**Chlamydomonas reinhardtii CHLRE_09g416350v5 (Uncharacterized protein)**

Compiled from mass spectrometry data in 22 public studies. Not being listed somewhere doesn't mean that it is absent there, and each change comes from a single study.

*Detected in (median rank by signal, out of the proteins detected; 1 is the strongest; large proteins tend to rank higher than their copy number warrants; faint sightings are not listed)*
- cultured cells — #320 of 2600 (19 studies, middle half 260 to 360)

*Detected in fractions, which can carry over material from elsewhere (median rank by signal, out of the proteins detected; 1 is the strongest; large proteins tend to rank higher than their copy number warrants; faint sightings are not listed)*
- cultured cells, membranes — #250 of 1800 (1 study)
- cultured cells, thylakoids — #330 of 2200 (1 study)
- cultured cells, extracellular vesicles — #290 of 1400 (1 study)

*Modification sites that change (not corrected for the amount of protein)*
- S2 phosphorylation (CHLRE_09g416350v5): high light for 24 h vs normal light — Chlamydomonas reinhardtii cells grown photoautotrophically in TP medium (strains CC-124, CC-125 and CC-4375 IFT46::YFP) — 4.1-fold lower (n=12)